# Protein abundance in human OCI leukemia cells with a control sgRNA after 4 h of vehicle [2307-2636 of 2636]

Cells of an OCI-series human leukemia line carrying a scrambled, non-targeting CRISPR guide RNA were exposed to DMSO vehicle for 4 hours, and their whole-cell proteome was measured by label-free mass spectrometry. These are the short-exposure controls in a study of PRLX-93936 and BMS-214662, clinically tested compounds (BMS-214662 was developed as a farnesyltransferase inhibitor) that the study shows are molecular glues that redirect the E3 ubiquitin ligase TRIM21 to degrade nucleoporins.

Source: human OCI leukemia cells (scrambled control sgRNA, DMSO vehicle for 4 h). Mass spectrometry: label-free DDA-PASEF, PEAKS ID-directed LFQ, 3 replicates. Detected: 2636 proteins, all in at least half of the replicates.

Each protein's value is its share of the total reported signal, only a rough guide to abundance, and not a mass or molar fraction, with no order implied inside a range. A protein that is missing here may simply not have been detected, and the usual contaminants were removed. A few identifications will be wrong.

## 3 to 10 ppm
- ABCF3, ATP-binding cassette sub-family F member 3 [Q9NUQ8]
- ACOX1, Peroxisomal acyl-coenzyme A oxidase 1 [Q15067]
- ACSL3, Fatty acid CoA ligase Acsl3 [O95573]
- ACTN2, Alpha-actinin-2 [P35609]
- ADAM17, Disintegrin and metalloproteinase domain-containing protein 17 [P78536]
- AK4, Adenylate kinase 4, mitochondrial [P27144]
- ANAPC7, Anaphase-promoting complex subunit 7 [Q9UJX3]
- ANKHD1, Ankyrin repeat and KH domain-containing protein 1 [Q8IWZ3]
- AOAH, Acyloxyacyl hydrolase [P28039]
- AP2B1, AP-2 complex subunit beta [P63010]
- AP3M1, AP-3 complex subunit mu-1 [Q9Y2T2]
- ARF1, ADP-ribosylation factor 1 [P84077]
- ARFGEF1, Brefeldin A-inhibited guanine nucleotide-exchange protein 1 [Q9Y6D6]
- ASAH1, Acid ceramidase [Q13510]
- ASMTL, Probable bifunctional dTTP/UTP pyrophosphatase/methyltransferase protein [O95671]
- AVL9, Late secretory pathway protein AVL9 homolog [Q8NBF6]
- BABAM2, BRISC and BRCA1-A complex member 2 [Q9NXR7]
- BDH2, Dehydrogenase/reductase SDR family member 6 [Q9BUT1]
- BICD2, Protein bicaudal D homolog 2 [Q8TD16]
- BOD1L1, Biorientation of chromosomes in cell division protein 1-like 1 [Q8NFC6]
- BRAP, BRCA1-associated protein [Q7Z569]
- BRCC3, Lys-63-specific deubiquitinase BRCC36 [P46736]
- BUB1, Mitotic checkpoint serine/threonine-protein kinase BUB1 [O43683]
- CALCOCO2, Calcium-binding and coiled-coil domain-containing protein 2 [Q13137]
- CARS2, Probable cysteine--tRNA ligase, mitochondrial [Q9HA77]
- CAST, Calpastatin [P20810]
- CCDC6, Coiled-coil domain-containing protein 6 [Q16204]
- CCDC93, Coiled-coil domain-containing protein 93 [Q567U6]
- CDK11A, Cyclin-dependent kinase 11A [Q9UQ88]
- CDK2AP1, Cyclin-dependent kinase 2-associated protein 1 [O14519]
- CDK7, Cyclin-dependent kinase 7 [P50613]
- CENPB, Major centromere autoantigen B [P07199]
- CENPV, Centromere protein V [Q7Z7K6]
- CEP55, Centrosomal protein of 55 kDa [Q53EZ4]
- CEP85, Centrosomal protein of 85 kDa [Q6P2H3]
- CGAS, Cyclic GMP-AMP synthase [Q8N884]
- CHD1, Chromodomain-helicase-DNA-binding protein 1 [O14646]
- CISD1, CDGSH iron-sulfur domain-containing protein 1 [Q9NZ45]
- CIZ1, Cip1-interacting zinc finger protein [Q9ULV3]
- CLK3, Dual specificity protein kinase CLK3 [P49761]
- CNTRL, Centriolin [Q7Z7A1]
- COPS5, COP9 signalosome complex subunit 5 [Q92905]
- COX6C, Cytochrome c oxidase subunit 6C [P09669]
- CPNE2, Copine-2 [Q96FN4]
- CPSF1, Cleavage and polyadenylation specificity factor subunit 1 [Q10570]
- CPT1A, Carnitine O-palmitoyltransferase 1, liver isoform [P50416]
- CRYBG1, Beta/gamma crystallin domain-containing protein 1 [Q9Y4K1]
- CSNK1D, Casein kinase I isoform delta [P48730]
- CUL5, Cullin-5 [Q93034]
- CZIB, CXXC motif containing zinc binding protein [Q9NWV4]
- DAG1, Dystroglycan 1 [Q14118]
- DDA1, DET1- and DDB1-associated protein 1 [Q9BW61]
- DERA, Deoxyribose-phosphate aldolase [Q9Y315]
- DHX36, ATP-dependent DNA/RNA helicase DHX36 [Q9H2U1]
- DHX8, ATP-dependent RNA helicase DHX8 [Q14562]
- DNAJC13, DnaJ homolog subfamily C member 13 [O75165]
- DNAJC21, DnaJ homolog subfamily C member 21 [Q5F1R6]
- DNTTIP2, Deoxynucleotidyltransferase terminal-interacting protein 2 [Q5QJE6]
- DOP1B, Protein DOP1B [Q9Y3R5]
- E2F4, Transcription factor E2F4 [Q16254]
- EIF4A2, Eukaryotic initiation factor 4A-II [Q14240]
- EIF4G3, Eukaryotic translation initiation factor 4 gamma 3 [O43432]
- ELOA, Elongin-A [Q14241]
- EML2, Echinoderm microtubule-associated protein-like 2 [O95834]
- EP400, E1A-binding protein p400 [Q96L91]
- ERCC1, DNA excision repair protein ERCC-1 [P07992]
- ERCC3, General transcription and DNA repair factor IIH helicase/translocase subunit XPB [P19447]
- EXOSC8, Exosome complex component RRP43 [Q96B26]
- EZH1, Histone-lysine N-methyltransferase EZH1 [Q92800]
- FADS2, Acyl-CoA 6-desaturase [O95864]
- FAM76B, Protein FAM76B [Q5HYJ3]
- FAR1, Fatty acyl-CoA reductase 1 [Q8WVX9]
- FRG1, Protein FRG1 [Q14331]
- FSAF1, 40S small subunit processome assembly factor 1 [Q8NDD1]
- GAK, Cyclin-G-associated kinase [O14976]
- GLIPR2, Golgi-associated plant pathogenesis-related protein 1 [Q9H4G4]
- GNA12, Guanine nucleotide-binding protein subunit alpha-12 [Q03113]
- GNPDA1, Glucosamine-6-phosphate deaminase 1 [P46926]
- GOLGA8S, Golgin subfamily A member 8S [H3BPF8]
- GOLM2, Protein GOLM2 [Q6P4E1]
- GPATCH4, G patch domain-containing protein 4 [Q5T3I0]
- GPATCH8, G patch domain-containing protein 8 [Q9UKJ3]
- GPX1, Glutathione peroxidase 1 [P07203]
- GSN, Gelsolin [P06396]
- GTF2H1, General transcription factor IIH subunit 1 [P32780]
- GTPBP1, GTP-binding protein 1 [O00178]
- GTPBP10, GTP-binding protein 10 [A4D1E9]
- GUF1, Translation factor GUF1, mitochondrial [Q8N442]
- H3-4, Histone H3.1t [Q16695]
- HAUS3, HAUS augmin-like complex subunit 3 [Q68CZ6]
- HAUS8, HAUS augmin-like complex subunit 8 [Q9BT25]
- HDAC1, Histone deacetylase 1 [Q13547]
- HDAC2, Histone deacetylase 2 [Q92769]
- HEBP1, Heme-binding protein 1 [Q9NRV9]
- HECTD1, E3 ubiquitin-protein ligase HECTD1 [Q9ULT8]
- HIP1, Huntingtin-interacting protein 1 [O00291]
- HMG20B, SWI/SNF-related matrix-associated actin-dependent regulator of chromatin subfamily E member 1-related [Q9P0W2]
- HSD17B12, Very-long-chain 3-oxoacyl-CoA reductase [Q53GQ0]
- HSPA4L, Heat shock 70 kDa protein 4L [O95757]
- IKBIP, Inhibitor of nuclear factor kappa-B kinase-interacting protein [Q70UQ0]
- IREB2, Iron-responsive element-binding protein 2 [P48200]
- ISG20L2, Interferon-stimulated 20 kDa exonuclease-like 2 [Q9H9L3]
- IVNS1ABP, Influenza virus NS1A-binding protein [Q9Y6Y0]
- KIF14, Kinesin-like protein KIF14 [Q15058]
- LEO1, RNA polymerase-associated protein LEO1 [Q8WVC0]
- LMO7, LIM domain only protein 7 [Q8WWI1]
- LRIF1, Ligand-dependent nuclear receptor-interacting factor 1 [Q5T3J3]
- LSS, Lanosterol synthase [P48449]
- MAP7D3, MAP7 domain-containing protein 3 [Q8IWC1]
- MAPT, Microtubule-associated protein tau [P10636]
- MCMBP, Mini-chromosome maintenance complex-binding protein [Q9BTE3]
- MICAL1, [F-actin]-monooxygenase MICAL1 [Q8TDZ2]
- MKRN2, E3 ubiquitin-protein ligase makorin-2 [Q9H000]
- MLKL, Mixed lineage kinase domain-like protein [Q8NB16]
- MNAT1, CDK-activating kinase assembly factor MAT1 [P51948]
- MRPL16, Large ribosomal subunit protein uL16m [Q9NX20]
- MRPS15, Small ribosomal subunit protein uS15m [P82914]
- MRPS35, Small ribosomal subunit protein mS35 [P82673]
- MVD, Diphosphomevalonate decarboxylase [P53602]
- MYC, Myc proto-oncogene protein [P01106]
- MYG1, MYG1 exonuclease [Q9HB07]
- NAA25, N-alpha-acetyltransferase 25, NatB auxiliary subunit [Q14CX7]
- NDRG1, Protein NDRG1 [Q92597]
- NDUFAF2, NADH dehydrogenase [ubiquinone] 1 alpha subcomplex assembly factor 2 [Q8N183]
- NDUFB5, NADH dehydrogenase [ubiquinone] 1 beta subcomplex subunit 5, mitochondrial [O43674]
- NELFA, Negative elongation factor A [Q9H3P2]
- NFATC2IP, NFATC2-interacting protein [Q8NCF5]
- NOL8, Nucleolar protein 8 [Q76FK4]
- NOP9, Nucleolar protein 9 [Q86U38]
- NSA2, Ribosome biogenesis protein NSA2 homolog [O95478]
- NT5C2, Cytosolic purine 5'-nucleotidase [P49902]
- NT5C3A, Cytosolic 5'-nucleotidase 3A [Q9H0P0]
- NUB1, NEDD8 ultimate buster 1 [Q9Y5A7]
- NUP133, Nuclear pore complex protein Nup133 [Q8WUM0]
- ORC6, Origin recognition complex subunit 6 [Q9Y5N6]
- OSBPL8, Oxysterol-binding protein-related protein 8 [Q9BZF1]
- PANK4, 4'-phosphopantetheine phosphatase [Q9NVE7]
- PATL1, Protein PAT1 homolog 1 [Q86TB9]
- PDK3, [Pyruvate dehydrogenase (acetyl-transferring)] kinase isozyme 3, mitochondrial [Q15120]
- PECAM1, Platelet endothelial cell adhesion molecule [P16284]
- PELO, Protein pelota homolog [Q9BRX2]
- PGM3, Phosphoacetylglucosamine mutase [O95394]
- PIBF1, Progesterone-induced-blocking factor 1 [Q8WXW3]
- PIK3CD, Phosphatidylinositol 4,5-bisphosphate 3-kinase catalytic subunit delta isoform [O00329]
- PIP4K2C, Phosphatidylinositol 5-phosphate 4-kinase type-2 gamma [Q8TBX8]
- PLCG2, 1-phosphatidylinositol 4,5-bisphosphate phosphodiesterase gamma-2 [P16885]
- PLOD3, Multifunctional procollagen lysine hydroxylase and glycosyltransferase LH3 [O60568]
- PNISR, Arginine/serine-rich protein PNISR [Q8TF01]
- POLR2J, DNA-directed RNA polymerase II subunit RPB11-a [P52435]
- PPP2R5D, Serine/threonine-protein phosphatase 2A 56 kDa regulatory subunit delta isoform [Q14738]
- PRKRA, Interferon-inducible double-stranded RNA-dependent protein kinase activator A [O75569]
- PRPF18, Pre-mRNA-splicing factor 18 [Q99633]
- PTK2B, Protein-tyrosine kinase 2-beta [Q14289]
- PTPN1, Tyrosine-protein phosphatase non-receptor type 1 [P18031]
- PTPRC, Receptor-type tyrosine-protein phosphatase C [P08575]
- PUM1, Pumilio homolog 1 [Q14671]
- PYCARD, Apoptosis-associated speck-like protein containing a CARD [Q9ULZ3]
- RAB11FIP1, Rab11 family-interacting protein 1 [Q6WKZ4]
- RAB2A, Ras-related protein Rab-2A [P61019]
- RALA, Ras-related protein Ral-A [P11233]
- RBM27, RNA-binding protein 27 [Q9P2N5]
- RBM4, RNA-binding protein 4 [Q9BWF3]
- RBM5, RNA-binding protein 5 [P52756]
- RBMXL1, RNA binding motif protein, X-linked-like-1 [Q96E39]
- RCOR1, REST corepressor 1 [Q9UKL0]
- RDH11, Retinol dehydrogenase 11 [Q8TC12]
- RHOT1, Mitochondrial Rho GTPase 1 [Q8IXI2]
- RHOT2, Mitochondrial Rho GTPase 2 [Q8IXI1]
- RING1, E3 ubiquitin-protein ligase RING1 [Q06587]
- RMDN1, Regulator of microtubule dynamics protein 1 [Q96DB5]
- RNF113A, E3 ubiquitin-protein ligase RNF113A [O15541]
- RPAP3, RNA polymerase II-associated protein 3 [Q9H6T3]
- RPP25, Ribonuclease P protein subunit p25 [Q9BUL9]
- RREB1, Ras-responsive element-binding protein 1 [Q92766]
- RRP1, Ribosomal RNA processing protein 1 homolog A [P56182]
- SAMM50, Sorting and assembly machinery component 50 homolog [Q9Y512]
- SCAF11, Protein SCAF11 [Q99590]
- SCAF4, SR-related and CTD-associated factor 4 [O95104]
- SCAMP3, Secretory carrier-associated membrane protein 3 [O14828]
- SLC25A10, Mitochondrial dicarboxylate carrier [Q9UBX3]
- SLC25A4, ADP/ATP translocase 1 [P12235]
- SMARCD2, SWI/SNF-related matrix-associated actin-dependent regulator of chromatin subfamily D member 2 [Q92925]
- SMG7, Nonsense-mediated mRNA decay factor SMG7 [Q92540]
- SPAG5, Sperm-associated antigen 5 [Q96R06]
- SPATS2, Spermatogenesis-associated serine-rich protein 2 [Q86XZ4]
- SPG21, Maspardin [Q9NZD8]
- SREK1IP1, Protein SREK1IP1 [Q8N9Q2]
- SSU72, RNA polymerase II subunit A C-terminal domain phosphatase SSU72 [Q9NP77]
- TACC1, Transforming acidic coiled-coil-containing protein 1 [O75410]
- TAF4, Transcription initiation factor TFIID subunit 4 [O00268]
- TAMM41, Phosphatidate cytidylyltransferase, mitochondrial [Q96BW9]
- TBRG4, FAST kinase domain-containing protein 4 [Q969Z0]
- TENT4B, Terminal nucleotidyltransferase 4B [Q8NDF8]
- TERF2IP, Telomeric repeat-binding factor 2-interacting protein 1 [Q9NYB0]
- TFB2M, Dimethyladenosine transferase 2, mitochondrial [Q9H5Q4]
- TGS1, Trimethylguanosine synthase [Q96RS0]
- THEM4, Acyl-coenzyme A thioesterase THEM4 [Q5T1C6]
- THOC1, THO complex subunit 1 [Q96FV9]
- THUMPD1, THUMP domain-containing protein 1 [Q9NXG2]
- TIMM50, Mitochondrial import inner membrane translocase subunit TIM50 [Q3ZCQ8]
- TIMMDC1, Complex I assembly factor TIMMDC1, mitochondrial [Q9NPL8]
- TJAP1, Tight junction-associated protein 1 [Q5JTD0]
- TPM1, Tropomyosin alpha-1 chain [P09493]
- TPRKB, EKC/KEOPS complex subunit TPRKB [Q9Y3C4]
- TRAPPC6B, Trafficking protein particle complex subunit 6B [Q86SZ2]
- TRIM21, E3 ubiquitin-protein ligase TRIM21 [P19474]
- TRIM38, E3 ubiquitin-protein ligase TRIM38 [O00635]
- TRMT1L, tRNA (guanine(27)-N(2))-dimethyltransferase [Q7Z2T5]
- TRRAP, Transformation/transcription domain-associated protein [Q9Y4A5]
- TTC33, Tetratricopeptide repeat protein 33 [Q6PID6]
- TTF2, Transcription termination factor 2 [Q9UNY4]
- TTN, Titin [Q8WZ42]
- TXNL4B, Thioredoxin-like protein 4B [Q9NX01]
- UBE2E1, Ubiquitin-conjugating enzyme E2 E1 [P51965]
- UBE2O, (E3-independent) E2 ubiquitin-conjugating enzyme [Q9C0C9]
- UBP1, Upstream-binding protein 1 [Q9NZI7]
- UFL1, E3 UFM1-protein ligase 1 [O94874]
- UNC13D, Protein unc-13 homolog D [Q70J99]
- UPF2, Regulator of nonsense transcripts 2 [Q9HAU5]
- USP3, Ubiquitin carboxyl-terminal hydrolase 3 [Q9Y6I4]
- UTRN, Utrophin [P46939]
- VAV1, Proto-oncogene vav [P15498]
- VPS26A, Vacuolar protein sorting-associated protein 26A [O75436]
- VPS28, Vacuolar protein sorting-associated protein 28 homolog [Q9UK41]
- WAPL, Wings apart-like protein homolog [Q7Z5K2]
- WASHC2A, WASH complex subunit 2A [Q641Q2]
- WASHC2C, WASH complex subunit 2C [Q9Y4E1]
- WDFY1, WD repeat and FYVE domain-containing protein 1 [Q8IWB7]
- XAB2, Pre-mRNA-splicing factor SYF1 [Q9HCS7]
- YARS2, Tyrosine--tRNA ligase, mitochondrial [Q9Y2Z4]
- YLPM1, YLP motif-containing protein 1 [P49750]
- ZCCHC8, Zinc finger CCHC domain-containing protein 8 [Q6NZY4]
- ZGPAT, Zinc finger CCCH-type with G patch domain-containing protein [Q8N5A5]
- ZNF217, Zinc finger protein 217 [O75362]
- ZNF318, Zinc finger protein 318 [Q5VUA4]
- ZNF330, Zinc finger protein 330 [Q9Y3S2]
- ZNF451, E3 SUMO-protein ligase ZNF451 [Q9Y4E5]
- ZNF609, Zinc finger protein 609 [O15014]

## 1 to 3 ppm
- ALG5, Dolichyl-phosphate beta-glucosyltransferase [Q9Y673]
- AQR, RNA helicase aquarius [O60306]
- ARHGAP25, Rho GTPase-activating protein 25 [P42331]
- ARID2, AT-rich interactive domain-containing protein 2 [Q68CP9]
- ARIH2, E3 ubiquitin-protein ligase ARIH2 [O95376]
- ASH2L, Set1/Ash2 histone methyltransferase complex subunit ASH2 [Q9UBL3]
- ATP2B4, Plasma membrane calcium-transporting ATPase 4 [P23634]
- ATP5PD, ATP synthase peripheral stalk subunit d, mitochondrial [O75947]
- AZI2, 5-azacytidine-induced protein 2 [Q9H6S1]
- BLOC1S2, Biogenesis of lysosome-related organelles complex 1 subunit 2 [Q6QNY1]
- CBX4, E3 SUMO-protein ligase CBX4 [O00257]
- CDC40, Pre-mRNA-processing factor 17 [O60508]
- CLIP1, CAP-Gly domain-containing linker protein 1 [P30622]
- CLIP2, CAP-Gly domain-containing linker protein 2 [Q9UDT6]
- CNOT9, CCR4-NOT transcription complex subunit 9 [Q92600]
- CREBBP, CREB-binding protein [Q92793]
- CTPS2, CTP synthase 2 [Q9NRF8]
- CXCR4, C-X-C chemokine receptor type 4 [P61073]
- DHX57, Putative ATP-dependent RNA helicase DHX57 [Q6P158]
- DOCK10, Dedicator of cytokinesis protein 10 [Q96BY6]
- DOCK11, Dedicator of cytokinesis protein 11 [Q5JSL3]
- EPS15, Epidermal growth factor receptor substrate 15 [P42566]
- EXOC2, Exocyst complex component 2 [Q96KP1]
- FNTA, Protein farnesyltransferase/geranylgeranyltransferase type-1 subunit alpha [P49354]
- FRA10AC1, Protein FRA10AC1 [Q70Z53]
- GADD45GIP1, Large ribosomal subunit protein mL64 [Q8TAE8]
- GMDS, GDP-mannose 4,6 dehydratase [O60547]
- GNA13, Guanine nucleotide-binding protein subunit alpha-13 [Q14344]
- GNAI3, Guanine nucleotide-binding protein G(i) subunit alpha-3 [P08754]
- HIRA, Protein HIRA [P54198]
- HSPA13, Heat shock 70 kDa protein 13 [P48723]
- IFT74, Intraflagellar transport protein 74 homolog [Q96LB3]
- IL16, Pro-interleukin-16 [Q14005]
- IMPA2, Inositol monophosphatase 2 [O14732]
- KMT2A, Histone-lysine N-methyltransferase 2A [Q03164]
- LARS2, Leucine--tRNA ligase, mitochondrial [Q15031]
- LHPP, Phospholysine phosphohistidine inorganic pyrophosphate phosphatase [Q9H008]
- LIN54, Protein lin-54 homolog [Q6MZP7]
- LRBA, Lipopolysaccharide-responsive and beige-like anchor protein [P50851]
- MNT, Max-binding protein MNT [Q99583]
- MPI, Mannose-6-phosphate isomerase [P34949]
- MPP7, MAGUK p55 subfamily member 7 [Q5T2T1]
- MRPS25, Small ribosomal subunit protein mS25 [P82663]
- MT1E, Metallothionein-1E [P04732]
- NBN, Nibrin [O60934]
- NCBP3, Nuclear cap-binding protein subunit 3 [Q53F19]
- NIPBL, Nipped-B-like protein [Q6KC79]
- NKAPD1, Uncharacterized protein NKAPD1 [Q6ZUT1]
- NMD3, 60S ribosomal export protein NMD3 [Q96D46]
- NUBP2, Cytosolic Fe-S cluster assembly factor NUBP2 [Q9Y5Y2]
- NUP37, Nucleoporin Nup37 [Q8NFH4]
- NUP42, Nucleoporin NUP42 [O15504]
- NUP58, Nucleoporin p58/p45 [Q9BVL2]
- PCYT2, Ethanolamine-phosphate cytidylyltransferase [Q99447]
- POLR3D, DNA-directed RNA polymerase III subunit RPC4 [P05423]
- POP7, Ribonuclease P protein subunit p20 [O75817]
- PPP1R10, Serine/threonine-protein phosphatase 1 regulatory subunit 10 [Q96QC0]
- PPP1R9B, Neurabin-2 [Q96SB3]
- PPP2R1B, Serine/threonine-protein phosphatase 2A 65 kDa regulatory subunit A beta isoform [P30154]
- PPP4R3A, Serine/threonine-protein phosphatase 4 regulatory subunit 3A [Q6IN85]
- PRMT7, Protein arginine N-methyltransferase 7 [Q9NVM4]
- PTPN12, Tyrosine-protein phosphatase non-receptor type 12 [Q05209]
- RABEP1, Rab GTPase-binding effector protein 1 [Q15276]
- RBM38, RNA-binding protein 38 [Q9H0Z9]
- RBM4B, RNA-binding protein 4B [Q9BQ04]
- RBM6, RNA-binding protein 6 [P78332]
- RGS18, Regulator of G-protein signaling 18 [Q9NS28]
- RPUSD2, Pseudouridylate synthase RPUSD2 [Q8IZ73]
- RRP9, U3 small nucleolar RNA-interacting protein 2 [O43818]
- SCRN3, Secernin-3 [Q0VDG4]
- SDHB, Succinate dehydrogenase [ubiquinone] iron-sulfur subunit, mitochondrial [P21912]
- SETD3, Actin-histidine N-methyltransferase [Q86TU7]
- SHMT1, Serine hydroxymethyltransferase, cytosolic [P34896]
- SNIP1, Smad nuclear-interacting protein 1 [Q8TAD8]
- SUDS3, Sin3 histone deacetylase corepressor complex component SDS3 [Q9H7L9]
- SUGP1, SURP and G-patch domain-containing protein 1 [Q8IWZ8]
- TBK1, Serine/threonine-protein kinase TBK1 [Q9UHD2]
- THUMPD3, tRNA (guanine(6)-N(2))-methyltransferase THUMP3 [Q9BV44]
- TLN2, Talin-2 [Q9Y4G6]
- TOP3B, DNA topoisomerase 3-beta-1 [O95985]
- TRAFD1, TRAF-type zinc finger domain-containing protein 1 [O14545]
- TWF1, Twinfilin-1 [Q12792]
- UBA5, Ubiquitin-like modifier-activating enzyme 5 [Q9GZZ9]
- VPS16, Vacuolar protein sorting-associated protein 16 homolog [Q9H269]
- WDCP, WD repeat and coiled-coil-containing protein [Q9H6R7]
- WDFY4, WD repeat- and FYVE domain-containing protein 4 [Q6ZS81]
- WDR37, WD repeat-containing protein 37 [Q9Y2I8]
- WDR4, tRNA (guanine-N(7)-)-methyltransferase non-catalytic subunit WDR4 [P57081]
- YEATS4, YEATS domain-containing protein 4 [O95619]

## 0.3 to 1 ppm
- AGFG1, Arf-GAP domain and FG repeat-containing protein 1 [P52594]
- CHD8, Chromodomain-helicase-DNA-binding protein 8 [Q9HCK8]
- NELFE, Negative elongation factor E [P18615]